Streptomyces coelicolor SCO2813 (Bacterial bifunctional deaminase-reductase C-terminal domain-containing protein)

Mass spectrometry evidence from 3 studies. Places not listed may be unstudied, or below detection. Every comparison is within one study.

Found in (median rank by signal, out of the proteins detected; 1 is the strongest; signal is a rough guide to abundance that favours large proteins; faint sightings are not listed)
cultured cells  rank 1200 of 1900 (2 studies, 1100 to 1200)

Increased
41 h vs 29 h after inoculation (after vs before phosphate depletion) [mycelium of Streptomyces coelicolor M145 from batch fermentations]: quantified only in M145 41 h (n=3)

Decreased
strain 2H1I vs wild type [Streptomyces coelicolor colonies grown on SFM agar]: 3.4× (n=3)
strain 9H1A vs wild type [Streptomyces coelicolor colonies grown on SFM agar]: 3.6× (n=3)